**GUSB (Beta-glucuronidase), Equus caballus**

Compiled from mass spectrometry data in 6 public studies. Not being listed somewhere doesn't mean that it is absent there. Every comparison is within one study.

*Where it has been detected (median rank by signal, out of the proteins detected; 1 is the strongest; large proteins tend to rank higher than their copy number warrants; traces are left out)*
- myofibroblasts  #950 of 3200 (1 study)
- articular cartilage  #1400 of 3000 (1 study)
- superficial digital flexor tendon  #1900 of 4600 (1 study)
- right atrium  #1600 of 3000 (1 study)
- deep digital flexor tendon  #1800 of 3900 (1 study)
- left atrium  #1600 of 2800 (2 studies, 1400 to 1800)
- endometrium  #1400 of 2000 (1 study)
- common digital extensor tendon  #1900 of 3800 (1 study)